**MYL6 Uncharacterized protein, Canis lupus**

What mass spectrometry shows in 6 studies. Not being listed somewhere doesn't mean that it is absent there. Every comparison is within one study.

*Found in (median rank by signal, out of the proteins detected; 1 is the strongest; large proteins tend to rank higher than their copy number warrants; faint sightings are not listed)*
- endothelial colony-forming cells	rank 88 of 7200 (1 study)
- mammary tumor	rank 200 of 2000 (1 study)
- cerebrospinal fluid	rank 670 of 1000 (1 study)

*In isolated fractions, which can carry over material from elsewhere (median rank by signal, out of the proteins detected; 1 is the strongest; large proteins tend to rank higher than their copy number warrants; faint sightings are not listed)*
- ileum, mucus	rank 47 of 3100 (1 study)
- cecum, mucus	rank 44 of 2700 (1 study)
- distal colon, mucus	rank 53 of 3600 (1 study)
- jejunum, mucus	rank 55 of 3500 (1 study)
- proximal colon, mucus	rank 53 of 3200 (1 study)
- duodenum, mucus	rank 59 of 3300 (1 study)
- MDCK cells, extracellular vesicles	rank 150 of 680 (2 studies, 110 to 190)
- cerebrospinal fluid, extracellular vesicles	rank 260 of 1300 (1 study)

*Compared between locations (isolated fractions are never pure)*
- SEC fraction 3 (EV-enriched) vs intact CSF, in pooled cerebrospinal fluid from dogs: 13-fold higher (n=3)
- SEC fraction 3 vs SEC fraction 5, in pooled cerebrospinal fluid from dogs: 41-fold higher (n=3)